Xenopus tropicalis Talin 2 (tln2) [F6TBH4]

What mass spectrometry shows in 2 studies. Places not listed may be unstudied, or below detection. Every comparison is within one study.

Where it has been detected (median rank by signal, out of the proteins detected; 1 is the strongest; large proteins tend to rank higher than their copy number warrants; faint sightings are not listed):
• embryo: rank 570 of 1900 (1 study)
• toe tip: rank 960 of 2300 (1 study)
• toe tip with claw: rank 1000 of 2100 (1 study)
• back skin: rank 1200 of 2100 (1 study)